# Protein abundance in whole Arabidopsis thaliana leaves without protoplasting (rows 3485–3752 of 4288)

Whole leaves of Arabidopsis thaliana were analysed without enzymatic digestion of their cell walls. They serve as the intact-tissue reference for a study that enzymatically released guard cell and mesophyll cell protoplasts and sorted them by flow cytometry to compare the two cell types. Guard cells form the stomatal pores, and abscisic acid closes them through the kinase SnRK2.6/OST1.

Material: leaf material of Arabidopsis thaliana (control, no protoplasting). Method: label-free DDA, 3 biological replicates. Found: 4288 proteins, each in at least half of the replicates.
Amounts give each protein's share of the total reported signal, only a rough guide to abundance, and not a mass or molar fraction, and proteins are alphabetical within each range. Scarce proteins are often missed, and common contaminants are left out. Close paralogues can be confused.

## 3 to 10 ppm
gene	protein
ABCF5	ABC transporter F family member 5
ABCG32	ABC transporter G family member 32
ABCG7	ABC transporter G family member 7
ACA11	Putative calcium-transporting ATPase 11, plasma membrane-type
AER	NADPH-dependent oxidoreductase 2-alkenal reductase
AHL11	AT-hook motif nuclear-localized protein 11
AIH	Agmatine deiminase
AK1	Aspartokinase 1, chloroplastic
AKR4C8	Aldo-keto reductase family 4 member C8
APK2	Adenylyl-sulfate kinase 2, chloroplastic
At1g01630	Sec14p-like phosphatidylinositol transfer family protein
At1g03900	Uncharacterized protein At1g03900
At1g07700	Thioredoxin-like 4, chloroplastic
At1g14430	glyoxal oxidase-related protein
At1g14820	Sec14p-like phosphatidylinositol transfer family protein
At1g16860	Uncharacterized membrane protein At1g16860
At1g18700	DNAJ heat shock N-terminal domain-containing protein
At1g21900	Transmembrane emp24 domain-containing protein p24delta5
AT1G24340.1	FAD/NAD(P)-binding oxidoreductase family protein
At1g28680	HXXXD-type acyl-transferase family protein
At1g36050	Endoplasmic reticulum vesicle transporter protein
At1g42480	unknown protein
At1g50450	Saccharopine dehydrogenase
At1g51540	Galactose oxidase/kelch repeat superfamily protein
At1g52780	Protein of unknown function (DUF2921)
At1g53645	hydroxyproline-rich glycoprotein family protein
AT1G54090.1	exocyst subunit exo70 family protein D2
At1g64880	Ribosomal protein S5 family protein
At1g68780	RNI-like superfamily protein
At1g69340	appr-1-p processing enzyme family protein
At1g71950	Proteinase inhibitor, propeptide
AT1G80770.1	P-loop containing nucleoside triphosphate hydrolases superfamily protein
AT2G04280.1	unknown protein
At2g14610	Pathogenesis-related protein 1
At2g16460	Protein of unknown function (DUF1640)
At2g19870	tRNA/rRNA methyltransferase (SpoU) family protein
At2g23370	unknown protein
AT2G29720.1	FAD/NAD(P)-binding oxidoreductase family protein
At2g37240	Thioredoxin-like protein AAED1, chloroplastic
At2g39400	alpha/beta-Hydrolases superfamily protein
At2g41040	Uncharacterized methyltransferase At2g41040, chloroplastic
At2g43180	Phosphoenolpyruvate carboxylase family protein
At2g44710	RNA-binding (RRM/RBD/RNP motifs) family protein
At2g44760	Domain of unknown function (DUF3598)
At2g45070	Protein transport protein Sec61 subunit beta
At2g45640	Histone deacetylase complex subunit SAP18
At3g02650	Small ribosomal subunit protein mS80 (rPPR6)
At3g02710	ARM repeat superfamily protein
AT3G04260.1	plastid transcriptionally active 3
At3g04760	Pentatricopeptide repeat-containing protein At3g04760, chloroplastic
At3g06410	Zinc finger CCCH domain-containing protein 34
At3g09890	Ankyrin repeat family protein
AT3G10680.1	HSP20-like chaperones superfamily protein
At3g12345	unknown protein
AT3G12480.1	nuclear factor Y, subunit C11
At3g17770	Dihydroxyacetone kinase
At3g18270	cytochrome P450, family 77, subfamily A, polypeptide 5 pseudogene
At3g19240	Vacuolar import/degradation, Vid27-related protein
AT3G24160.1	putative type 1 membrane protein
AT3G24200.2	FAD/NAD(P)-binding oxidoreductase family protein
At3g28270	UPF0496 protein At3g28270
At3g29185	Domain of unknown function (DUF3598)
At3g51010	unknown protein
At3g51050	FG-GAP repeat-containing protein
At3g51890	Clathrin light chain 3
At3g56290	unknown protein
AT3G56430.1	unknown protein
AT3G58110.1	unknown protein
AT3G59870.1	unknown protein
At3g62010	unknown protein
At4g01400	Pentatricopeptide repeat-containing protein At4g01400, mitochondrial
At4g01870	tolB protein-related
At4g02480	AAA-type ATPase family protein
At4g08310	FUNCTIONS IN: molecular_function unknown
At4g10050	esterase/lipase/thioesterase family protein
At4g24270	EMBRYO DEFECTIVE 140
AT4G29260.1	HAD superfamily, subfamily IIIB acid phosphatase
At4g31530	NAD(P)-binding Rossmann-fold superfamily protein
At4g34950	Major facilitator superfamily protein
At4g35240	Protein of unknown function (DUF630 and DUF632)
At4g36390	CDK5RAP1-like protein
At4g36680	Small ribosomal subunit protein mL103 (rPPR7)
At4g36945	PLC-like phosphodiesterases superfamily protein
At4g38650	Glycosyl hydrolase family 10 protein
At4g38690	PLC-like phosphodiesterases superfamily protein
At5g02940	Putative ion channel POLLUX-like 1
At5g03430	phosphoadenosine phosphosulfate (PAPS) reductase family protein
At5g03905	Iron-sulfur assembly protein IscA-like 2, mitochondrial
At5g05670	signal recognition particle binding
At5g10020	Probable inactive receptor kinase At5g10020
AT5G11480.1	P-loop containing nucleoside triphosphate hydrolases superfamily protein
At5g16930	AAA-type ATPase family protein
At5g19050	alpha/beta-Hydrolases superfamily protein
At5g20660	Zn-dependent exopeptidases superfamily protein
At5g23535	KOW domain-containing protein
At5g25840	Protein of unknown function (DUF1677)
At5g26110	Protein kinase superfamily protein
At5g33370	GDSL esterase/lipase At5g33370
AT5G35430.1	Tetratricopeptide repeat (TPR)-like superfamily protein
At5g37590	Tetratricopeptide repeat (TPR)-like superfamily protein
At5g42470	BRISC and BRCA1-A complex member 2
AT5G43100.1	Eukaryotic aspartyl protease family protein
At5g46620	unknown protein
At5g48370	Thioesterase/thiol ester dehydrase-isomerase superfamily protein
At5g48680	Sterile alpha motif (SAM) domain-containing protein
AT5G51410.2	LUC7 N_terminus domain-containing protein
At5g51880	2-oxoglutarate (2OG) and Fe(II)-dependent oxygenase superfamily protein
AT5G54870.1	unknown protein
AT5G55210.1	unknown protein
At5g59730	exocyst subunit exo70 family protein H7
At5g62930	GDSL esterase/lipase At5g62930
ATG3	Autophagy-related protein 3
ATJ13	Chaperone protein dnaJ 13
ATRX	Protein CHROMATIN REMODELING 20
BAG4	BAG family molecular chaperone regulator 4
BCHC2	BEACH domain-containing protein C2
BET11	Bet1-like SNARE 1-1
BGLU26	Beta-glucosidase 26, peroxisomal
BRM	ATP-dependent helicase BRM
BZIP16	bZIP transcription factor 16
C50	Chaperone protein dnaJ 50
CDKF-1	Cyclin-dependent kinase F-1
CER26	Protein ECERIFERUM 26
CHLG	Chlorophyll synthase, chloroplastic
CHS	Chalcone synthase
CID4	Polyadenylate-binding protein-interacting protein 4
CM1	Chorismate mutase 1, chloroplastic
CML14	Probable calcium-binding protein CML14
COG0212	5-formyltetrahydrofolate cyclo-ligase-like protein COG0212
CPN10-1	10 kDa chaperonin 1, chloroplastic
CRWN3	Protein CROWDED NUCLEI 3
CSN8	COP9 signalosome complex subunit 8
CSY3	Citrate synthase 3, peroxisomal
CXXS1	Thioredoxin-like protein CXXS1
CYP19-4	Peptidyl-prolyl cis-trans isomerase CYP19-4
D14	Strigolactone esterase D14
DAPB1	4-hydroxy-tetrahydrodipicolinate reductase 1, chloroplastic
DJ1D	Protein DJ-1 homolog D
DMP2	Protein DMP2
DRT111	DNA-damage-repair/toleration protein 111
DUT	Deoxyuridine 5'-triphosphate nucleotidohydrolase
ECT1	YTH domain-containing protein ECT1
ECT3	YTH domain-containing protein ECT3
EML3	Protein EMSY-LIKE 3
EULS3	Ricin B-like lectin EULS3
FHA2	FHA domain-containing protein FHA2
FLA10	Fasciclin-like arabinogalactan protein 10
FTSH9	ATP-dependent zinc metalloprotease FTSH 9, chloroplastic
GAUT7	Probable galacturonosyltransferase 7
GB1	Guanine nucleotide-binding protein subunit beta
GER2	Putative GDP-L-fucose synthase 2
GK3	Guanylate kinase 3, chloroplastic
GMII	Alpha-mannosidase 2
GNAT8	GCN5-related N-acetyltransferase 8
GOS12	Golgi SNAP receptor complex member 1-2
GRXS2	Monothiol glutaredoxin-S2
GSA1	Glutamate-1-semialdehyde 2,1-aminomutase 1, chloroplastic
GSH3	Probable glutamate dehydrogenase 3
GT-2	Trihelix transcription factor GT-2
HIPP13	Heavy metal-associated isoprenylated plant protein 13
HIR2	Hypersensitive-induced response protein 2
HISN5A	Imidazoleglycerol-phosphate dehydratase 1, chloroplastic
HP30-2	Chloroplastic import inner membrane translocase subunit HP30-2
HPTG1	Hydroxyproline O-galactosyltransferase HPGT1
HY2	Phytochromobilin:ferredoxin oxidoreductase, chloroplastic
IGMT1	Indole glucosinolate O-methyltransferase 1
IP5P15	Type II inositol polyphosphate 5-phosphatase 15
IPK	Isopentenyl phosphate kinase
IPMS1	2-isopropylmalate synthase 1, chloroplastic
IQD31	Protein IQ-DOMAIN 31
KAT1	3-ketoacyl-CoA thiolase 1, peroxisomal
KIN14J	Kinesin-like protein KIN-14J
KINUA	Kinesin-like protein KIN-UA
LAC11	Laccase-11
LECRK41	L-type lectin-domain containing receptor kinase IV.1
LIG1	DNA ligase 1
LON2	Lon protease homolog 2, peroxisomal
LRX2	Leucine-rich repeat extensin-like protein 2
LSM2	Sm-like protein LSM2
MCM5	DNA replication licensing factor MCM5
MDC12.19	Protein GET4
MES3	Methylesterase 3
MGD1	Monogalactosyldiacylglycerol synthase 1, chloroplastic
MLP28	MLP-like protein 28
MOCS3	Adenylyltransferase and sulfurtransferase MOCS3
MRL1	Pentatricopeptide repeat-containing protein MRL1, chloroplastic
MSL10	Mechanosensitive ion channel protein 10
NCBP	Eukaryotic translation initiation factor NCBP
NPF2.11	Protein NRT1/ PTR FAMILY 2.11
NRPB11	DNA-directed RNA polymerases II, IV and V subunit 11
NUDT19	Nudix hydrolase 19, chloroplastic
NUP1	Nuclear pore complex protein NUP1
OEP24A	Outer envelope pore protein 24A, chloroplastic
P4H10	Probable prolyl 4-hydroxylase 10
PAE10	Pectin acetylesterase 10
PAO5	Probable polyamine oxidase 5
PAP27	Probable inactive purple acid phosphatase 27
PAS1	Peptidyl-prolyl cis-trans isomerase PASTICCINO1
PAT24	Protein S-acyltransferase 24
PBB2	Proteasome subunit beta type-7-B
PBE2	Proteasome subunit beta type-5-B
PDV2	Plastid division protein PDV2
PER30	Peroxidase 30
PEX11C	Peroxisomal membrane protein 11C
PEX7	Peroxisome biogenesis protein 7
PFD4	Prefoldin subunit 4
PGL3	6-phosphogluconolactonase 3, chloroplastic
PHYB	Phytochrome B
PIMT1	Protein-L-isoaspartate O-methyltransferase 1
PIN1	Peptidyl-prolyl cis-trans isomerase Pin1
PIP1-5	Probable aquaporin PIP1-5
PLDBETA1	Phospholipase D beta 1
PME2	Pectinesterase 2
PMEI6	Pectinesterase inhibitor 6
PMR6	Probable pectate lyase 13
PRS2	Ribose-phosphate pyrophosphokinase 2, chloroplastic
PTAC12	Protein PLASTID TRANSCRIPTIONALLY ACTIVE 12, chloroplastic
PUR3	Phosphoribosylglycinamide formyltransferase, chloroplastic
PXG3	Probable peroxygenase 3
QQT2	GPN-loop GTPase QQT2
RABG3A	Ras-related protein RABG3a
RAD23B	Ubiquitin receptor RAD23b
RAP	RAP domain-containing protein, chloroplastic
RAP74	Transcription initiation factor IIF subunit alpha
RAPTOR1	Regulatory-associated protein of TOR 1
RH26	DEAD-box ATP-dependent RNA helicase 26
RH42	DEAD-box ATP-dependent RNA helicase 42
RH47	DEAD-box ATP-dependent RNA helicase 47, mitochondrial
RH9	DEAD-box ATP-dependent RNA helicase 9, mitochondrial
RLM3	Disease resistance protein RLM3
RPL18AC	Large ribosomal subunit protein eL20x
RPS9M	Small ribosomal subunit protein uS9m
RS31	Serine/arginine-rich splicing factor RS31
RS41	Serine/arginine-rich splicing factor RS41
RTNLB3	Reticulon-like protein B3
SAC9	Probable phosphoinositide phosphatase SAC9
SBE2.1	1,4-alpha-glucan-branching enzyme 2-1, chloroplastic/amyloplastic
SBE2.2	1,4-alpha-glucan-branching enzyme 2-2, chloroplastic/amyloplastic
SCPL31	Serine carboxypeptidase-like 31
SNX2B	Sorting nexin 2B
STL1	Probable glycosyltransferase STELLO1
STY8	Serine/threonine-protein kinase STY8
SWI3A	SWI/SNF complex subunit SWI3A
SYNO	Asparagine--tRNA ligase, chloroplastic/mitochondrial
SYP23	Syntaxin-23
TIM23-2	Mitochondrial import inner membrane translocase subunit TIM23-2
TOC33	Translocase of chloroplast 33, chloroplastic
TOP1A	DNA topoisomerase 1 alpha
TOR	Serine/threonine-protein kinase TOR
TOR1	Microtubule-associated protein TORTIFOLIA1
TPC1	Two pore calcium channel protein 1
TSB2	Tryptophan synthase beta chain 2, chloroplastic
U2B''	U2 small nuclear ribonucleoprotein B''
UBP1B	Oligouridylate-binding protein 1B
UPF2	Regulator of nonsense transcripts UPF2
VCR	Varicose-related protein
VEP1	3-oxo-Delta(4,5)-steroid 5-beta-reductase
VHA-a1	V-type proton ATPase subunit a1
VHA-E3	V-type proton ATPase subunit E3
VPS18	Vacuolar sorting protein 18
VPS35A	Vacuolar protein sorting-associated protein 35A
VPS9A	Vacuolar protein sorting-associated protein 9A
VSR3	Vacuolar-sorting receptor 3
VTE3	2-methyl-6-phytyl-1,4-hydroquinone methyltransferase, chloroplastic
WDL4	Protein WVD2-like 4
WHY2	Single-stranded DNA-binding protein WHY2, mitochondrial
ZFN1	Zinc finger CCCH domain-containing protein 33
ZFWD2	Zinc finger CCCH domain-containing protein 63